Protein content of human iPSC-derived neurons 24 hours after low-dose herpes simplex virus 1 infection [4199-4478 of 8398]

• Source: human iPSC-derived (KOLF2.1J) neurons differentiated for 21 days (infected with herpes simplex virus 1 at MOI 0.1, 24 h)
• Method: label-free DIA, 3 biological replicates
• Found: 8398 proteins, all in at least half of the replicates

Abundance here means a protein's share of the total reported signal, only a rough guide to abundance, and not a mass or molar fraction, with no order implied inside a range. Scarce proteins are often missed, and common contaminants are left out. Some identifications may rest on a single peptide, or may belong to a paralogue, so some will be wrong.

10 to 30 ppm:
• AAMP – Angio-associated migratory cell protein
• ABCC1 – Multidrug resistance-associated protein 1
• ABHD13 – Protein ABHD13
• ABRAXAS2 – BRISC complex subunit Abraxas 2
• ACOX3 – Peroxisomal acyl-coenzyme A oxidase 3
• ADCYAP1R1 – Pituitary adenylate cyclase-activating polypeptide type I receptor
• AFG2A – ATPase family gene 2 protein homolog A
• AGO3 – Protein argonaute-3
• ANGPTL1/ANGPTL2 – Angiopoietin-related protein 1
• ANO8 – Anoctamin-8
• APC2 – Adenomatous polyposis coli protein 2
• ARFIP2 – Arfaptin-2
• ARHGAP5 – Rho GTPase-activating protein 5
• ARID2 – AT-rich interactive domain-containing protein 2
• ASTN1 – Astrotactin-1
• ATG5 – Autophagy protein 5
• ATOX1 – Copper transport protein ATOX1
• ATP2B3 – Plasma membrane calcium-transporting ATPase 3
• BACH2 – Transcription regulator protein BACH2
• BCL2L1 – Bcl-2-like protein 1
• BDH2 – Dehydrogenase/reductase SDR family member 6
• BICD1/BICD2 – Protein bicaudal D homolog 1
• BLTP3A – Bridge-like lipid transfer protein family member 3A
• BRAP – BRCA1-associated protein
• BRD3 – Bromodomain-containing protein 3
• C2orf69 – Mitochondrial protein C2orf69
• CAMK4 – Calcium/calmodulin-dependent protein kinase type IV
• CCDC71 – Coiled-coil domain-containing protein 71
• CDC42BPA – Serine/threonine-protein kinase MRCK alpha
• CETN2 – Centrin-2
• CHP1 – Calcineurin B homologous protein 1
• CLP1 – Polyribonucleotide 5'-hydroxyl-kinase Clp1
• CMSS1 – Protein CMSS1
• CMTM3 – CKLF-like MARVEL transmembrane domain-containing protein 3
• COG1 – Conserved oligomeric Golgi complex subunit 1
• COG3 – Conserved oligomeric Golgi complex subunit 3
• COG8 – Conserved oligomeric Golgi complex subunit 8
• CPNE4 – Copine-4
• CPSF4 – Cleavage and polyadenylation specificity factor subunit 4
• CSNK1G1 – Casein kinase I isoform gamma-1
• CUL7 – Cullin-7
• CYB5A – Cytochrome b5
• DACT3 – Dapper homolog 3
• DBI – Acyl-CoA-binding protein
• DCAF1 – DDB1- and CUL4-associated factor 1
• DCAF5 – DDB1- and CUL4-associated factor 5
• DDX41 – Probable ATP-dependent RNA helicase DDX41
• DENND4B – DENN domain-containing protein 4B
• DERA – Deoxyribose-phosphate aldolase
• DGKA – Diacylglycerol kinase alpha
• DHRS13 – Dehydrogenase/reductase SDR family member 13
• DHX38 – Pre-mRNA-splicing factor ATP-dependent RNA helicase PRP16
• DIP2A – Disco-interacting protein 2 homolog A
• DNAJC16 – DnaJ homolog subfamily C member 16
• DOP1B – Protein DOP1B
• DYM – Dymeclin
• DYRK1B – Dual specificity tyrosine-phosphorylation-regulated kinase 1B
• DYSF – Dysferlin
• ELAC2 – Zinc phosphodiesterase ELAC protein 2
• ELMO1 – Engulfment and cell motility protein 1
• ENDOG – Endonuclease G, mitochondrial
• ENGASE – Cytosolic endo-beta-N-acetylglucosaminidase
• ENY2 – Transcription and mRNA export factor ENY2
• EPB41L5 – Band 4.1-like protein 5
• EPHA4 – Ephrin type-A receptor 4
• EPHA5/EPHB4/EPHA8 – Ephrin type-A receptor 5
• EPN2 – Epsin-2
• ERC2 – ERC protein 2
• EXOSC6 – Exosome complex component MTR3
• EXTL2 – Exostosin-like 2
• FAM114A2 – Protein FAM114A2
• FAM20B – Glycosaminoglycan xylosylkinase
• FAM91A1 – Protein FAM91A1
• FASTKD5 – FAST kinase domain-containing protein 5, mitochondrial
• FBXO45 – F-box/SPRY domain-containing protein 1
• FKBP9 – Peptidyl-prolyl cis-trans isomerase FKBP9
• FRYL – Protein furry homolog-like
• FTH1 – Ferritin heavy chain
• FZD2/FZD7 – Frizzled-2
• GALC – Galactocerebrosidase
• GALNS – N-acetylgalactosamine-6-sulfatase
• GALNT13/GALNT1 – Polypeptide N-acetylgalactosaminyltransferase 13
• gH – Envelope glycoprotein H from Human herpesvirus 1
• GLA – Alpha-galactosidase A
• GLTP – Glycolipid transfer protein
• GNAL – Guanine nucleotide-binding protein G(olf) subunit alpha
• GPCPD1 – Glycerophosphocholine phosphodiesterase GPCPD1
• GPN1 – GPN-loop GTPase 1
• GPX7 – Glutathione peroxidase 7
• GRIA4 – Glutamate receptor 4
• GSTCD – Glutathione S-transferase C-terminal domain-containing protein
• GUF1 – Translation factor GUF1, mitochondrial
• GUSB – Beta-glucuronidase
• HDAC1 – Histone deacetylase 1
• HEATR5B – HEAT repeat-containing protein 5B
• HEBP2 – Heme-binding protein 2
• HERC2 – E3 ubiquitin-protein ligase HERC2
• HIRA – Protein HIRA
• HSDL2 – Hydroxysteroid dehydrogenase-like protein 2
• HSPA1B/HSPA1L/HSPA1A – Heat shock 70 kDa protein 1B
• HSPB1 – Heat shock protein beta-1
• ICA1/ICA1L – Islet cell autoantigen 1
• IFT140 – Intraflagellar transport protein 140 homolog
• IGSF8 – Immunoglobulin superfamily member 8
• INHBE – Inhibin beta E chain
• INPP4B – Inositol polyphosphate 4-phosphatase type II
• INTS5 – Integrator complex subunit 5
• ITCH – E3 ubiquitin-protein ligase Itchy homolog
• KDM5B – Lysine-specific demethylase 5B
• KTI12 – Protein KTI12 homolog
• KYAT1 – Kynurenine--oxoglutarate transaminase 1
• LARP4 – La-related protein 4
• LDAF1 – Lipid droplet assembly factor 1
• LHPP – Phospholysine phosphohistidine inorganic pyrophosphate phosphatase
• LIPA – Lysosomal acid lipase/cholesteryl ester hydrolase
• LMTK3 – Serine/threonine-protein kinase LMTK3
• LONP2 – Lon protease homolog 2, peroxisomal
• LRFN3 – Leucine-rich repeat and fibronectin type-III domain-containing protein 3
• LRRC8C – Volume-regulated anion channel subunit LRRC8C
• LRRC8D – Volume-regulated anion channel subunit LRRC8D
• LZTS1 – Leucine zipper putative tumor suppressor 1
• M6PR – Cation-dependent mannose-6-phosphate receptor
• MALT1 – Mucosa-associated lymphoid tissue lymphoma translocation protein 1
• MAPDA – N6-Methyl-AMP deaminase
• MAPK7 – Mitogen-activated protein kinase 7
• MARK4 – MAP/microtubule affinity-regulating kinase 4
• MCAT – Malonyl-CoA-acyl carrier protein transacylase, mitochondrial
• MDP1 – Magnesium-dependent phosphatase 1
• MED12 – Mediator of RNA polymerase II transcription subunit 12
• MED14 – Mediator of RNA polymerase II transcription subunit 14
• MEPCE – 7SK snRNA methylphosphate capping enzyme
• MFF – Mitochondrial fission factor
• MICU3 – Calcium uptake protein 3, mitochondrial
• MORC3 – MORC family CW-type zinc finger protein 3
• MPHOSPH10 – U3 small nucleolar ribonucleoprotein protein MPP10
• MPPED2 – Metallophosphoesterase MPPED2
• MRPS26 – Small ribosomal subunit protein mS26
• MSTO1 – Protein misato homolog 1
• MTMR14 – Phosphatidylinositol-3,5-bisphosphate 3-phosphatase MTMR14
• N4BP1 – NEDD4-binding protein 1
• NAA16 – N-alpha-acetyltransferase 16, NatA auxiliary subunit
• NCEH1 – Neutral cholesterol ester hydrolase 1
• NCKIPSD – NCK-interacting protein with SH3 domain
• NDUFAF7 – Protein arginine methyltransferase NDUFAF7, mitochondrial
• NEB/NEBL – Nebulin
• NEK1 – Serine/threonine-protein kinase Nek1
• NEUROG2 – Neurogenin-2
• NIBAN2 – Protein Niban 2
• NIP7 – 60S ribosome subunit biogenesis protein NIP7 homolog
• NKRF – NF-kappa-B-repressing factor
• NPR2 – Atrial natriuretic peptide receptor 2
• NSD2 – Histone-lysine N-methyltransferase NSD2
• NUDT10 – Diphosphoinositol polyphosphate phosphohydrolase 3-alpha
• NUDT14 – Uridine diphosphate glucose pyrophosphatase NUDT14
• NUDT15 – Nucleotide triphosphate diphosphatase NUDT15
• NUP58 – Nucleoporin p58/p45
• OPTN – Optineurin
• ORMDL3 – ORM1-like protein 3
• OTUD4 – OTU domain-containing protein 4
• PBLD – Phenazine biosynthesis-like domain-containing protein
• PCBD2 – Pterin-4-alpha-carbinolamine dehydratase 2
• PCDHA2/PCDHA5 – Protocadherin alpha-2
• PCP4 – Calmodulin regulator protein PCP4
• PDCD4 – Programmed cell death protein 4
• PDE4DIP – Myomegalin
• PEG10 – Retrotransposon-derived protein PEG10
• PGM2 – Phosphopentomutase
• PHACTR1 – Phosphatase and actin regulator 1
• PHLDB1 – Pleckstrin homology-like domain family B member 1
• PIK3CD – Phosphatidylinositol 4,5-bisphosphate 3-kinase catalytic subunit delta isoform
• PISD – Phosphatidylserine decarboxylase proenzyme, mitochondrial
• PLCH2 – 1-phosphatidylinositol 4,5-bisphosphate phosphodiesterase eta-2
• PLXNB2 – Plexin-B2
• PML – Protein PML
• PODXL2 – Podocalyxin-like protein 2
• POGLUT2 – Protein O-glucosyltransferase 2
• PPIE – Peptidyl-prolyl cis-trans isomerase E
• PPP1R3D – Protein phosphatase 1 regulatory subunit 3D
• PPTC7 – Protein phosphatase PTC7 homolog
• PRIM1 – DNA primase small subunit
• PROS1 – Vitamin K-dependent protein S
• PTCD1 – Pentatricopeptide repeat-containing protein 1, mitochondrial
• PUS7 – Pseudouridylate synthase 7 homolog
• RANBP9 – Ran-binding protein 9
• RASA2 – Ras GTPase-activating protein 2
• RAVER1 – Ribonucleoprotein PTB-binding 1
• RBM33 – RNA-binding protein 33
• RCAN1 – Calcipressin-1
• RGPD3/RGPD4 – RanBP2-like and GRIP domain-containing protein 3
• RGS3 – Regulator of G-protein signaling 3
• RGS7 – Regulator of G-protein signaling 7
• RNF114 – E3 ubiquitin-protein ligase RNF114
• RPAP3 – RNA polymerase II-associated protein 3
• RRM2B – Ribonucleoside-diphosphate reductase subunit M2 B
• RWDD4 – RWD domain-containing protein 4
• SAP30BP – SAP30-binding protein
• SAT2 – Thialysine N-epsilon-acetyltransferase
• SBF2 – Myotubularin-related protein 13
• SCAF4 – SR-related and CTD-associated factor 4
• SCG3 – Secretogranin-3
• SCO2 – Protein SCO2 homolog, mitochondrial
• SDHD – Succinate dehydrogenase [ubiquinone] cytochrome b small subunit, mitochondrial
• SDK2 – Protein sidekick-2
• SEC61B – Protein transport protein Sec61 subunit beta
• SEPHS2 – Selenide, water dikinase 2
• SERPINB1 – Leukocyte elastase inhibitor
• SETDB1 – Histone-lysine N-methyltransferase SETDB1
• SHC3 – SHC-transforming protein 3
• SHC4/SHC1 – SHC-transforming protein 4
• SHF – SH2 domain-containing adapter protein F
• SLC16A1 – Monocarboxylate transporter 1
• SLC25A29 – Mitochondrial basic amino acids transporter
• SLC38A2 – Sodium-coupled neutral amino acid symporter 2
• SLC4A7 – Sodium bicarbonate cotransporter 3
• SLC5A3 – Sodium/myo-inositol cotransporter
• SLC9A7 – Sodium/hydrogen exchanger 7
• SMARCC1 – SWI/SNF complex subunit SMARCC1
• SMUG1 – Single-strand selective monofunctional uracil DNA glycosylase
• SNCB – Beta-synuclein
• SNTB2 – Beta-2-syntrophin
• ST7 – Suppressor of tumorigenicity 7 protein
• ST8SIA1 – Alpha-N-acetylneuraminide alpha-2,8-sialyltransferase
• STARD10 – START domain-containing protein 10
• STIM1 – Stromal interaction molecule 1
• STX16 – Syntaxin-16
• STX18 – Syntaxin-18
• STXBP5 – Syntaxin-binding protein 5
• SUSD2 – Sushi domain-containing protein 2
• SVBP – Small vasohibin-binding protein
• TATDN1 – Deoxyribonuclease TATDN1
• TBC1D7 – TBC1 domain family member 7
• TCF20 – Transcription factor 20
• TDG – G/T mismatch-specific thymine DNA glycosylase
• TDP2 – Tyrosyl-DNA phosphodiesterase 2
• TECPR2 – Tectonin beta-propeller repeat-containing protein 2
• THOC5 – THO complex subunit 5
• THOC7 – THO complex subunit 7
• TIMM13 – Mitochondrial import inner membrane translocase subunit Tim13
• TIMM22 – Mitochondrial import inner membrane translocase subunit Tim22
• TLN1 – Talin-1
• TMEM121B – Transmembrane protein 121B
• TMEM147 – BOS complex subunit TMEM147
• TMEM41B – Transmembrane protein 41B
• TMEM68 – DGAT1/2-independent enzyme synthesizing storage lipids
• TMEM9B/TMEM9 – Transmembrane protein 9B
• TPST1 – Protein-tyrosine sulfotransferase 1
• TRAF3 – TNF receptor-associated factor 3
• TRIM21 – E3 ubiquitin-protein ligase TRIM21
• TRIM32 – E3 ubiquitin-protein ligase TRIM32
• TRMT6 – tRNA (adenine(58)-N(1))-methyltransferase non-catalytic subunit TRM6
• TSC22D2 – TSC22 domain family protein 2
• TSPAN14 – Tetraspanin-14
• TSPAN9 – Tetraspanin-9
• TUBGCP4 – Gamma-tubulin complex component 4
• UBE2A – Ubiquitin-conjugating enzyme E2 A
• UBL5 – Ubiquitin-like protein 5
• UBR3 – E3 ubiquitin-protein ligase UBR3
• UBTD2 – Ubiquitin domain-containing protein 2
• UHRF1 – E3 ubiquitin-protein ligase UHRF1
• UL13 – Serine/threonine-protein kinase UL13 from Human herpesvirus 1
• UL2 – Uracil-DNA glycosylase from Human herpesvirus 1
• UL36 – Large tegument protein deneddylase from Human herpesvirus 1
• URM1 – Ubiquitin-related modifier 1
• USE1 – Vesicle transport protein USE1
• USP19 – Ubiquitin carboxyl-terminal hydrolase 19
• UTP18 – U3 small nucleolar RNA-associated protein 18 homolog
• UTP3 – Something about silencing protein 10
• WDR33 – pre-mRNA 3' end processing protein WDR33
• WDR46 – WD repeat-containing protein 46
• XIAP – E3 ubiquitin-protein ligase XIAP
• XPC – DNA repair protein complementing XP-C cells
• XPO4 – Exportin-4
• XPO6 – Exportin-6
• YIPF5 – Protein YIPF5
• ZC3HAV1L – Zinc finger CCCH-type antiviral protein 1-like
• ZER1 – Protein zer-1 homolog
• ZFAND1 – AN1-type zinc finger protein 1
• ZNF532 – Zinc finger protein 532
• ZNG1C/ZNG1F/ZNG1A/… – Zinc-regulated GTPase metalloprotein activator 1C
• ZYG11B – Protein zyg-11 homolog B